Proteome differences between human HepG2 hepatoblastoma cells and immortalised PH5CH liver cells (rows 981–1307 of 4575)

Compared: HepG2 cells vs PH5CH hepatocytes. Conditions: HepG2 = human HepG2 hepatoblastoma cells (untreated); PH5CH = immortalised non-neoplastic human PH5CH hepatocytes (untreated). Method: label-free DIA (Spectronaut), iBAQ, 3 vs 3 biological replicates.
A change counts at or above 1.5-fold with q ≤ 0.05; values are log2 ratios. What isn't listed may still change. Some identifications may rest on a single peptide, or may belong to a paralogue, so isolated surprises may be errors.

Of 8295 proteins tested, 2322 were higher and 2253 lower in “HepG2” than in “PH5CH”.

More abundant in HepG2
CTSB (Cathepsin B): +2.9, 3/3 agree, q=4e-06; KHNYN (Protein KHNYN): +2.9, 3/3 agree, q=5e-05; SLC25A20 (Mitochondrial carnitine/acylcarnitine carrier protein): +2.9, 3/3 agree, q=8e-07; CLYBL (Citramalyl-CoA lyase, mitochondrial): +2.9, 3/3 agree, q=0.0005; SLC27A3 (Long-chain fatty acid transport protein 3): +2.9, 3/3 agree, q=0.004; ABITRAM (Protein Abitram): +2.9, 3/3 agree, q=0.02; SYNE3 (Nesprin-3): +2.8, 3/3 agree, q=2e-05; PCYT2 (Ethanolamine-phosphate cytidylyltransferase): +2.8, 3/3 agree, q=5e-07; NADSYN1 (Glutamine-dependent NAD(+) synthetase): +2.8, 3/3 agree, q=0.0001; CMC4 (Cx9C motif-containing protein 4): +2.8, 3/3 agree, q=0.0003; RBKS (Ribokinase): +2.8, 3/3 agree, q=0.0001; GLB1 (Beta-galactosidase): +2.8, 3/3 agree, q=6e-07; MTRF1 (Peptide chain release factor 1, mitochondrial): +2.8, 3/3 agree, q=0.0001; VARS2 (Valine--tRNA ligase, mitochondrial): +2.8, 3/3 agree, q=3e-06; IGF2BP1 (Insulin-like growth factor 2 mRNA-binding protein 1): +2.8, 3/3 agree, q=5e-07; RETREG2 (Reticulophagy regulator 2): +2.8, 3/3 agree, q=7e-05; TASP1 (Threonine aspartase 1): +2.8, 3/3 agree, q=2e-05; C3 (Complement C3): +2.8, 3/3 agree, q=3e-06; MTSS1 (Protein MTSS 1): +2.8, 3/3 agree, q=0.003; TXNDC11 (Thioredoxin domain-containing protein 11): +2.8, 3/3 agree, q=4e-05; MT-ATP8 (ATP synthase F(0) complex subunit 8): +2.7, 3/3 agree, q=0.0001; TNFAIP3 (Tumor necrosis factor alpha-induced protein 3): +2.7, 3/3 agree, q=6e-05; NHSL1 (NHS-like protein 1): +2.7, 3/3 agree, q=0.0004; ABCD1 (ATP-binding cassette sub-family D member 1): +2.7, 3/3 agree, q=2e-05; TFPI (Tissue factor pathway inhibitor): +2.7, 3/3 agree, q=0.0003; ABCC3 (ATP-binding cassette sub-family C member 3): +2.7, 3/3 agree, q=1e-05; RNF123 (E3 ubiquitin-protein ligase RNF123): +2.7, 3/3 agree, q=0.0008; GALM (Galactose mutarotase): +2.7, 3/3 agree, q=4e-07.
C4A (Complement C4-A): +2.7, 3/3 agree, q=7e-06; SFXN5 (Sideroflexin-5): +2.7, 3/3 agree, q=0.0004; DNMT3A (DNA (cytosine-5)-methyltransferase 3A): +2.7, 3/3 agree, q=8e-06; HMGCR (3-hydroxy-3-methylglutaryl-coenzyme A reductase): +2.7, 3/3 agree, q=0.0002; RMND1 (Required for meiotic nuclear division protein 1 homolog): +2.7, 3/3 agree, q=2e-06; SERPINA3 (Alpha-1-antichymotrypsin): +2.7, 3/3 agree, q=8e-05; RPS6KA3 (Ribosomal protein S6 kinase alpha-3): +2.7, 3/3 agree, q=1e-06; FAH (Fumarylacetoacetase): +2.7, 3/3 agree, q=4e-06; GPX7 (Glutathione peroxidase 7): +2.7, 3/3 agree, q=5e-05; SULF2 (Extracellular sulfatase Sulf-2): +2.7, 3/3 agree, q=0.001; CST3 (Cystatin-C): +2.7, 3/3 agree, q=5e-07; RETSAT (All-trans-retinol 13,14-reductase): +2.7, 3/3 agree, q=3e-05; SMOX (Spermine oxidase): +2.7, 3/3 agree, q=0.0005; DCAKD (Dephospho-CoA kinase domain-containing protein): +2.7, 3/3 agree, q=1e-05; ACAD10 (Acyl-CoA dehydrogenase family member 10): +2.6, 3/3 agree, q=0.001; SLC17A5 (Sialin): +2.6, 3/3 agree, q=0.01; ACSL1 (Long-chain-fatty-acid--CoA ligase 1): +2.6, 3/3 agree, q=1e-06; PPP1R9A (Neurabin-1): +2.6, 3/3 agree, q=0.002; DENND4A (C-myc promoter-binding protein): +2.6, 3/3 agree, q=0.0003; CMBL (Carboxymethylenebutenolidase homolog): +2.6, 3/3 agree, q=8e-06; MT-ND2 (NADH-ubiquinone oxidoreductase chain 2): +2.6, 3/3 agree, q=0.003; NQO1 (NAD(P)H dehydrogenase [quinone] 1): +2.6, 3/3 agree, q=3e-07; ECH1 (Delta(3,5)-Delta(2,4)-dienoyl-CoA isomerase, mitochondrial): +2.6, 3/3 agree, q=7e-06; PRKAB2 (5'-AMP-activated protein kinase subunit beta-2): +2.6, 3/3 agree, q=0.0005; NDUFAF7 (Protein arginine methyltransferase NDUFAF7, mitochondrial): +2.6, 3/3 agree, q=3e-05; NIPSNAP1 (Protein NipSnap homolog 1): +2.6, 3/3 agree, q=5e-07; LDAH (Lipid droplet-associated hydrolase): +2.6, 3/3 agree, q=1e-05; RALGAPA2 (Ral GTPase-activating protein subunit alpha-2): +2.6, 3/3 agree, q=0.0003.
MOGS (Mannosyl-oligosaccharide glucosidase): +2.6, 3/3 agree, q=2e-06; MPC2 (Mitochondrial pyruvate carrier 2): +2.6, 3/3 agree, q=2e-05; LHPP (Phospholysine phosphohistidine inorganic pyrophosphate phosphatase): +2.6, 3/3 agree, q=2e-05; NDUFA11 (NADH dehydrogenase [ubiquinone] 1 alpha subcomplex subunit 11): +2.6, 3/3 agree, q=1e-05; GAMT (Guanidinoacetate N-methyltransferase): +2.6, 3/3 agree, q=4e-06; DCAF11 (DDB1- and CUL4-associated factor 11): +2.6, 3/3 agree, q=2e-05; DMAC1 (Distal membrane-arm assembly complex protein 1): +2.6, 3/3 agree, q=0.04; PHYH (Phytanoyl-CoA dioxygenase, peroxisomal): +2.6, 3/3 agree, q=5e-05; SESTD1 (SEC14 domain and spectrin repeat-containing protein 1): +2.6, 3/3 agree, q=2e-05; TAF3 (Transcription initiation factor TFIID subunit 3): +2.6, 3/3 agree, q=0.006; FAM8A1 (Protein FAM8A1): +2.5, 3/3 agree, q=5e-06; SDR39U1 (Epimerase family protein SDR39U1): +2.5, 3/3 agree, q=8e-05; FMNL2 (Formin-like protein 2): +2.5, 3/3 agree, q=4e-05; DYNLT3 (Dynein light chain Tctex-type 3): +2.5, 3/3 agree, q=0.002; PCCB (Propionyl-CoA carboxylase beta chain, mitochondrial): +2.5, 3/3 agree, q=6e-05; PTRH1 (Peptidyl-tRNA hydrolase): +2.5, 3/3 agree, q=4e-05; JAG1 (Protein jagged-1): +2.5, 3/3 agree, q=5e-05; HERPUD1 (Homocysteine-responsive endoplasmic reticulum-resident ubiquitin-like domain member 1 protein): +2.5, 3/3 agree, q=0.0002; NGLY1 (Peptide-N(4)-(N-acetyl-beta-glucosaminyl)asparagine amidase): +2.5, 3/3 agree, q=6e-05; MLYCD (Malonyl-CoA decarboxylase, mitochondrial): +2.5, 3/3 agree, q=8e-05; FRAS1 (Extracellular matrix organizing protein FRAS1): +2.5, 3/3 agree, q=2e-05; CKM (Creatine kinase M-type): +2.5, 3/3 agree, q=0.003; DMAC2L (ATP synthase subunit s, mitochondrial): +2.5, 3/3 agree, q=0.0009; KANK1 (KN motif and ankyrin repeat domain-containing protein 1): +2.5, 3/3 agree, q=0.0003; VPS54 (Vacuolar protein sorting-associated protein 54): +2.5, 3/3 agree, q=0.004; VGLL4 (Transcription cofactor vestigial-like protein 4): +2.5, 3/3 agree, q=0.0001; TECPR1 (Tectonin beta-propeller repeat-containing protein 1): +2.5, 3/3 agree, q=0.03; RSPRY1 (RING finger and SPRY domain-containing protein 1): +2.5, 3/3 agree, q=0.0006.
SLC7A2 (Cationic amino acid transporter 2): +2.5, 3/3 agree, q=0.003; FITM2 (Acyl-coenzyme A diphosphatase FITM2): +2.5, 3/3 agree, q=0.01; TBC1D4 (TBC1 domain family member 4): +2.5, 3/3 agree, q=2e-06; GRB7 (Growth factor receptor-bound protein 7): +2.5, 3/3 agree, q=0.02; FCGRT (IgG receptor FcRn large subunit p51): +2.5, 3/3 agree, q=3e-05; ACOX1 (Peroxisomal acyl-coenzyme A oxidase 1): +2.5, 3/3 agree, q=2e-05; MAGED4 (Melanoma-associated antigen D4): +2.5, 3/3 agree, q=4e-05; USP6NL (USP6 N-terminal-like protein): +2.4, 3/3 agree, q=0.03; FAM118A (Protein FAM118A): +2.4, 3/3 agree, q=0.0005; EIF1B (Eukaryotic translation initiation factor 1b): +2.4, 3/3 agree, q=0.03; CERS6 (Ceramide synthase 6): +2.4, 3/3 agree, q=0.0003; ISOC2 (Isochorismatase domain-containing protein 2): +2.4, 3/3 agree, q=2e-05; STK39 (STE20/SPS1-related proline-alanine-rich protein kinase): +2.4, 3/3 agree, q=5e-05; PLPP3 (Phospholipid phosphatase 3): +2.4, 3/3 agree, q=0.0005; PCYOX1 (Prenylcysteine oxidase 1): +2.4, 3/3 agree, q=1e-05; NDUFA3 (NADH dehydrogenase [ubiquinone] 1 alpha subcomplex subunit 3): +2.4, 3/3 agree, q=3e-05; MSI2 (RNA-binding protein Musashi homolog 2): +2.4, 3/3 agree, q=2e-05; ERRFI1 (ERBB receptor feedback inhibitor 1): +2.4, 3/3 agree, q=0.01; INSR (Insulin receptor): +2.4, 3/3 agree, q=6e-05; ITGB5 (Integrin beta-5): +2.4, 3/3 agree, q=5e-06.

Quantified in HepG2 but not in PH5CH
CNKSR1 (Connector enhancer of kinase suppressor of ras 1): 3/3 replicates; LOXL4 (Lysyl oxidase homolog 4): 3/3 replicates; RINL (Ras and Rab interactor-like protein): 3/3 replicates; ZNF189 (Zinc finger protein 189): 3/3 replicates; ARSD (Arylsulfatase D): 3/3 replicates; CCDC61 (Centrosomal protein CCDC61): 3/3 replicates; AMN (Protein amnionless): 3/3 replicates; KALRN (Kalirin): 3/3 replicates; PDIA2 (Protein disulfide-isomerase A2): 3/3 replicates; RIT1 (GTP-binding protein Rit1): 3/3 replicates.
SLIT2 (Slit homolog 2 protein): 3/3 replicates; SLC19A2 (Thiamine transporter 1): 3/3 replicates; TRIB3 (Tribbles homolog 3): 3/3 replicates; ZNF433 (Zinc finger protein 433): 3/3 replicates; CTAG2 (Cancer/testis antigen 2): 3/3 replicates; NR3C2 (Mineralocorticoid receptor): 3/3 replicates; VNN1 (Pantetheinase): 3/3 replicates; CCNE1 (G1/S-specific cyclin-E1): 3/3 replicates; IGDCC3 (Immunoglobulin superfamily DCC subclass member 3): 3/3 replicates; TMEM87B (Transmembrane protein 87B): 3/3 replicates.
PLEKHM2 (Pleckstrin homology domain-containing family M member 2): 3/3 replicates; SLC17A9 (Voltage-gated purine nucleotide uniporter SLC17A9): 3/3 replicates; PRTG (Protogenin): 3/3 replicates; CCDC82 (Coiled-coil domain-containing protein 82): 3/3 replicates; PCSK5 (Proprotein convertase subtilisin/kexin type 5): 3/3 replicates; CLCNKB (Chloride channel protein ClC-Kb): 3/3 replicates; NPC1L1 (NPC1-like intracellular cholesterol transporter 1): 3/3 replicates; RNFT1 (E3 ubiquitin-protein ligase RNFT1): 3/3 replicates; EPB41L4B (Band 4.1-like protein 4B): 3/3 replicates; ENTPD2 (Ectonucleoside triphosphate diphosphohydrolase 2): 3/3 replicates.
RASGRF2 (Ras-specific guanine nucleotide-releasing factor 2): 3/3 replicates; PTPRU (Receptor-type tyrosine-protein phosphatase U): 3/3 replicates; CRACD (Capping protein-inhibiting regulator of actin dynamics): 3/3 replicates; SIMC1 (SUMO-interacting motif-containing protein 1): 3/3 replicates; DPP6 (A-type potassium channel modulatory protein DPP6): 3/3 replicates; HOXA5 (Homeobox protein Hox-A5): 3/3 replicates; HRC (Sarcoplasmic reticulum histidine-rich calcium-binding protein): 3/3 replicates; TMEM186 (Transmembrane protein 186): 3/3 replicates; SLC2A9 (Solute carrier family 2, facilitated glucose transporter member 9): 3/3 replicates; NSUN3 (tRNA (cytosine(34)-C(5))-methyltransferase, mitochondrial): 3/3 replicates.
MKS1 (Tectonic-like complex member MKS1): 3/3 replicates; RANBP17 (Ran-binding protein 17): 3/3 replicates; NUPR1 (Nuclear protein 1): 3/3 replicates; SETD6 (N-lysine methyltransferase SETD6): 3/3 replicates; CYP4F2 (Cytochrome P450 4F2): 3/3 replicates; SPATA18 (Mitochondria-eating protein): 3/3 replicates; ZNF3 (Zinc finger protein 3): 3/3 replicates; TNS4 (Tensin-4): 3/3 replicates; RWDD3 (RWD domain-containing protein 3): 3/3 replicates; CHADL (Chondroadherin-like protein): 3/3 replicates.
TMEM62 (Transmembrane protein 62): 3/3 replicates; FAM135A (Protein FAM135A): 3/3 replicates; MTMR4 (Phosphatidylinositol-3,5-bisphosphate 3-phosphatase MTMR4): 3/3 replicates; SLC6A14 (Sodium- and chloride-dependent neutral and basic amino acid transporter B(0+)): 3/3 replicates; USP9Y (Ubiquitin carboxyl-terminal hydrolase 9Y): 3/3 replicates; SUCO (SUN domain-containing ossification factor): 3/3 replicates; ZNF544 (Zinc finger protein 544): 3/3 replicates; USP27X (Ubiquitin carboxyl-terminal hydrolase 27): 3/3 replicates; KLHL25 (Kelch-like protein 25): 3/3 replicates; PITX1 (Pituitary homeobox 1): 3/3 replicates.
DEPTOR (DEP domain-containing mTOR-interacting protein): 3/3 replicates; KIAA1958 (Uncharacterized protein KIAA1958): 3/3 replicates; FAM135B (Protein FAM135B): 3/3 replicates; SYN3 (Synapsin-3): 3/3 replicates; MEGF8 (Multiple epidermal growth factor-like domains protein 8): 3/3 replicates; ZKSCAN4 (Zinc finger protein with KRAB and SCAN domains 4): 3/3 replicates; SERGEF (Secretion-regulating guanine nucleotide exchange factor): 3/3 replicates; ZFYVE26 (Zinc finger FYVE domain-containing protein 26): 3/3 replicates; ZNF211 (Zinc finger protein 211): 3/3 replicates; SHPRH (E3 ubiquitin-protein ligase SHPRH): 3/3 replicates.
LRP4 (Low-density lipoprotein receptor-related protein 4): 3/3 replicates; NRIP1 (Nuclear receptor-interacting protein 1): 3/3 replicates; SPACA9 (Sperm acrosome-associated protein 9): 3/3 replicates; NBEA (Neurobeachin): 3/3 replicates; GZMB (Granzyme B): 3/3 replicates.

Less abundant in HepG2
STK3 (Serine/threonine-protein kinase 3): -2.8, 3/3 agree, q=6e-05; TYMS (Thymidylate synthase): -2.8, 3/3 agree, q=2e-06; MAP3K20 (Mitogen-activated protein kinase kinase kinase 20): -2.7, 3/3 agree, q=8e-05; LUM (Lumican): -2.7, 2/2 agree, q=0.0005; ARHGAP29 (Rho GTPase-activating protein 29): -2.7, 3/3 agree, q=5e-05; KRT7 (Keratin, type II cytoskeletal 7): -2.7, 3/3 agree, q=3e-06; NF1 (Neurofibromin): -2.7, 3/3 agree, q=0.0006; ANKIB1 (Ankyrin repeat and IBR domain-containing protein 1): -2.7, 3/3 agree, q=0.0005; CDC20 (Cell division cycle protein 20 homolog): -2.7, 3/3 agree, q=1e-05; SACS (Sacsin): -2.7, 3/3 agree, q=8e-05; NENF (Neudesin): -2.7, 3/3 agree, q=2e-05; SKA1 (SKA complex subunit 1): -2.7, 3/3 agree, q=0.001; ANKRD50 (Ankyrin repeat domain-containing protein 50): -2.7, 3/3 agree, q=4e-05; DNM1 (Dynamin-1): -2.7, 3/3 agree, q=2e-06; CENPI (Centromere protein I): -2.7, 2/2 agree, q=0.0009; COL6A1 (Collagen alpha-1(VI) chain): -2.7, 3/3 agree, q=2e-05; S100A11 (Protein S100-A11): -2.7, 3/3 agree, q=6e-06; RHBDF1 (Inactive rhomboid protein 1): -2.7, 3/3 agree, q=0.0006; ITGB4 (Integrin beta-4): -2.7, 3/3 agree, q=7e-05; TSR3 (18S rRNA aminocarboxypropyltransferase): -2.7, 2/2 agree, q=0.0002; KIF11 (Kinesin-like protein KIF11): -2.7, 3/3 agree, q=7e-06; WWTR1 (WW domain-containing transcription regulator protein 1): -2.7, 3/3 agree, q=0.0001.
TRIM3 (Tripartite motif-containing protein 3): -2.7, 3/3 agree, q=0.0001; LIMCH1 (LIM and calponin homology domains-containing protein 1): -2.7, 2/2 agree, q=0.02; ABRACL (Costars family protein ABRACL): -2.7, 3/3 agree, q=4e-05; CAPG (Macrophage-capping protein): -2.7, 3/3 agree, q=3e-06; SPAG5 (Sperm-associated antigen 5): -2.7, 3/3 agree, q=3e-05; GMIP (GEM-interacting protein): -2.6, 3/3 agree, q=0.0005; TNFRSF10A (Tumor necrosis factor receptor superfamily member 10A): -2.6, 3/3 agree, q=0.01; SLC5A3 (Sodium/myo-inositol cotransporter): -2.6, 3/3 agree, q=0.0005; CAMSAP2 (Calmodulin-regulated spectrin-associated protein 2): -2.6, 3/3 agree, q=1e-05; TEDC1 (Tubulin epsilon and delta complex protein 1): -2.6, 2/2 agree, q=0.003; TRIM41 (E3 ubiquitin-protein ligase TRIM41): -2.6, 3/3 agree, q=0.007; RELB (Transcription factor RelB): -2.6, 3/3 agree, q=6e-05; SPC25 (Kinetochore protein Spc25): -2.6, 3/3 agree, q=7e-06; CEP170 (Centrosomal protein of 170 kDa): -2.6, 3/3 agree, q=4e-06; CKAP2 (Cytoskeleton-associated protein 2): -2.6, 3/3 agree, q=3e-05; SGMS1 (Phosphatidylcholine:ceramide cholinephosphotransferase 1): -2.6, 2/2 agree, q=0.0007; IQGAP3 (Ras GTPase-activating-like protein IQGAP3): -2.6, 3/3 agree, q=3e-05; DBN1 (Drebrin): -2.6, 3/3 agree, q=4e-06; EFNB1 (Ephrin-B1): -2.6, 3/3 agree, q=0.008; IFT74 (Intraflagellar transport protein 74 homolog): -2.6, 3/3 agree, q=0.05; TOPBP1 (DNA topoisomerase 2-binding protein 1): -2.6, 3/3 agree, q=0.0006; ARHGEF5 (Rho guanine nucleotide exchange factor 5): -2.6, 2/2 agree, q=0.004.
MAP7D1 (MAP7 domain-containing protein 1): -2.6, 3/3 agree, q=3e-05; ULK1 (Serine/threonine-protein kinase ULK1): -2.6, 2/2 agree, q=0.002; CFAP36 (Cilia- and flagella-associated protein 36): -2.6, 3/3 agree, q=0.001; TMEM65 (Transmembrane protein 65): -2.6, 3/3 agree, q=6e-06; ARHGAP10 (Rho GTPase-activating protein 10): -2.6, 3/3 agree, q=0.01; BUB1B (Mitotic checkpoint serine/threonine-protein kinase BUB1 beta): -2.6, 3/3 agree, q=3e-06; TMSB10 (Thymosin beta-10): -2.6, 3/3 agree, q=7e-06; NMI (N-myc-interactor): -2.6, 3/3 agree, q=0.0001; RASSF2 (Ras association domain-containing protein 2): -2.6, 3/3 agree, q=5e-05; PLSCR3 (Phospholipid scramblase 3): -2.6, 3/3 agree, q=0.0002; PSMB9 (Proteasome subunit beta type-9): -2.6, 3/3 agree, q=2e-05; RNF115 (E3 ubiquitin-protein ligase RNF115): -2.5, 2/2 agree, q=0.0007; ZMYM1 (Zinc finger MYM-type protein 1): -2.5, 2/2 agree, q=0.03; PXDN (Peroxidasin homolog): -2.5, 3/3 agree, q=0.002; ADAM15 (Disintegrin and metalloproteinase domain-containing protein 15): -2.5, 3/3 agree, q=0.0003; AKIRIN2 (Akirin-2): -2.5, 3/3 agree, q=0.002; ATF7IP (Activating transcription factor 7-interacting protein 1): -2.5, 3/3 agree, q=4e-05; SDCBP (Syntenin-1): -2.5, 3/3 agree, q=7e-05; HMGN2 (Non-histone chromosomal protein HMG-17): -2.5, 3/3 agree, q=0.03; MYH9 (Myosin-9): -2.5, 3/3 agree, q=3e-07; CHRAC1 (Chromatin accessibility complex protein 1): -2.5, 3/3 agree, q=7e-06; FGD6 (FYVE, RhoGEF and PH domain-containing protein 6): -2.5, 3/3 agree, q=0.007.
GTF2H5 (General transcription factor IIH subunit 5): -2.5, 3/3 agree, q=0.0002; CDK1 (Cyclin-dependent kinase 1): -2.5, 3/3 agree, q=2e-06; CSNK1E (Casein kinase I isoform epsilon): -2.5, 3/3 agree, q=9e-06; MED22 (Mediator of RNA polymerase II transcription subunit 22): -2.5, 3/3 agree, q=0.0003; BID (BH3-interacting domain death agonist): -2.5, 3/3 agree, q=1e-06; UBE2T (Ubiquitin-conjugating enzyme E2 T): -2.5, 3/3 agree, q=3e-05; SLC35F2 (Solute carrier family 35 member F2): -2.5, 3/3 agree, q=0.003; ARHGAP24 (Rho GTPase-activating protein 24): -2.5, 3/3 agree, q=0.001; DBNDD1 (Dysbindin domain-containing protein 1): -2.5, 2/2 agree, q=0.0008; FHL2 (Four and a half LIM domains protein 2): -2.5, 3/3 agree, q=8e-05; JADE1 (Protein Jade-1): -2.4, 3/3 agree, q=9e-05; CCN1 (CCN family member 1): -2.4, 3/3 agree, q=1e-05; MYRF (Myelin regulatory factor): -2.4, 3/3 agree, q=0.007; MICALL2 (MICAL-like protein 2): -2.4, 2/2 agree, q=0.001; GIPC1 (PDZ domain-containing protein GIPC1): -2.4, 3/3 agree, q=7e-07; TSPAN3 (Tetraspanin-3): -2.4, 3/3 agree, q=2e-05; GINS3 (DNA replication complex GINS protein PSF3): -2.4, 3/3 agree, q=4e-06; PLOD2 (Procollagen-lysine,2-oxoglutarate 5-dioxygenase 2): -2.4, 3/3 agree, q=4e-07; TINAGL1 (Tubulointerstitial nephritis antigen-like): -2.4, 3/3 agree, q=0.004; HAUS7 (HAUS augmin-like complex subunit 7): -2.4, 2/2 agree, q=0.002; CXorf38 (Uncharacterized protein CXorf38): -2.4, 3/3 agree, q=2e-05; MICA (MHC class I polypeptide-related sequence A): -2.4, 3/3 agree, q=0.001.
NCKAP5L (Nck-associated protein 5-like): -2.4, 3/3 agree, q=0.0008; TP53BP2 (Apoptosis-stimulating of p53 protein 2): -2.4, 3/3 agree, q=6e-05; H1-5 (Histone H1.5): -2.4, 3/3 agree, q=2e-06; MED10 (Mediator of RNA polymerase II transcription subunit 10): -2.4, 3/3 agree, q=4e-05; NOTCH2 (Neurogenic locus notch homolog protein 2): -2.4, 3/3 agree, q=0.0009; TCF3 (Transcription factor E2-alpha): -2.4, 3/3 agree, q=0.004; ITGB1 (Integrin beta-1): -2.4, 3/3 agree, q=2e-06; MTCL1 (Microtubule cross-linking factor 1): -2.4, 3/3 agree, q=0.002; TMUB2 (Transmembrane and ubiquitin-like domain-containing protein 2): -2.4, 3/3 agree, q=9e-05; DNMBP (Dynamin-binding protein): -2.4, 3/3 agree, q=1e-05; JUNB (Transcription factor JunB): -2.4, 3/3 agree, q=0.01; MARK3 (MAP/microtubule affinity-regulating kinase 3): -2.4, 3/3 agree, q=7e-05; TGFB1 (Transforming growth factor beta-1 proprotein): -2.4, 3/3 agree, q=0.02; HK1 (Hexokinase-1): -2.4, 3/3 agree, q=1e-06; SLC20A2 (Sodium-dependent phosphate transporter 2): -2.3, 2/2 agree, q=0.001.

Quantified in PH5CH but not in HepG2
METTL18 (Histidine protein methyltransferase 1 homolog): 3/3 replicates; DCLK2 (Serine/threonine-protein kinase DCLK2): 3/3 replicates; LTBP2 (Latent-transforming growth factor beta-binding protein 2): 3/3 replicates; DES (Desmin): 3/3 replicates; ALX4 (Homeobox protein aristaless-like 4): 3/3 replicates; MAP9 (Microtubule-associated protein 9): 3/3 replicates; MBLAC1 (Metallo-beta-lactamase domain-containing protein 1): 3/3 replicates; RNASEL (2-5A-dependent ribonuclease): 3/3 replicates; CDH13 (Cadherin-13): 3/3 replicates; FHDC1 (FH2 domain-containing protein 1): 3/3 replicates; PEAR1 (Platelet endothelial aggregation receptor 1): 3/3 replicates; NSD1 (Histone-lysine N-methyltransferase, H3 lysine-36 specific): 3/3 replicates; ZC3H6 (Zinc finger CCCH domain-containing protein 6): 3/3 replicates; KIAA1549 (UPF0606 protein KIAA1549): 3/3 replicates; EYA4 (Protein phosphatase EYA4): 3/3 replicates; OLFML2A (Olfactomedin-like protein 2A): 3/3 replicates; CSF1 (Macrophage colony-stimulating factor 1): 3/3 replicates; KLHL21 (Kelch-like protein 21): 3/3 replicates; NRG1 (Pro-neuregulin-1, membrane-bound isoform): 3/3 replicates; ZNF479 (Zinc finger protein 479): 3/3 replicates; FSTL5 (Follistatin-related protein 5): 3/3 replicates.
SOCS2 (Suppressor of cytokine signaling 2): 3/3 replicates; ZBED4 (Zinc finger BED domain-containing protein 4): 3/3 replicates; CAPN8 (Calpain-8): 3/3 replicates; PRICKLE3 (Prickle planar cell polarity protein 3): 3/3 replicates; STX11 (Syntaxin-11): 3/3 replicates; GPRASP2 (G-protein coupled receptor-associated sorting protein 2): 3/3 replicates; ADAM19 (Disintegrin and metalloproteinase domain-containing protein 19): 3/3 replicates; CEP152 (Centrosomal protein of 152 kDa): 3/3 replicates; SPEG (Striated muscle preferentially expressed protein kinase): 3/3 replicates; DDX60L (Probable ATP-dependent RNA helicase DDX60-like): 3/3 replicates; INPP4B (Inositol polyphosphate 4-phosphatase type II): 3/3 replicates; TTC7B (Tetratricopeptide repeat protein 7B): 3/3 replicates; LRP12 (Low-density lipoprotein receptor-related protein 12): 3/3 replicates; PREX1 (Phosphatidylinositol 3,4,5-trisphosphate-dependent Rac exchanger 1 protein): 3/3 replicates; ZNF121 (Zinc finger protein 121): 3/3 replicates; ING3 (Inhibitor of growth protein 3): 3/3 replicates; ZNF462 (Zinc finger protein 462): 3/3 replicates; NOTCH1 (Neurogenic locus notch homolog protein 1): 3/3 replicates; CENPL (Centromere protein L): 3/3 replicates; CDH3 (Cadherin-3): 3/3 replicates; DGKD (Diacylglycerol kinase delta): 3/3 replicates.
MYNN (Myoneurin): 3/3 replicates; FAT4 (Protocadherin Fat 4): 3/3 replicates; SPTB (Spectrin beta chain, erythrocytic): 3/3 replicates.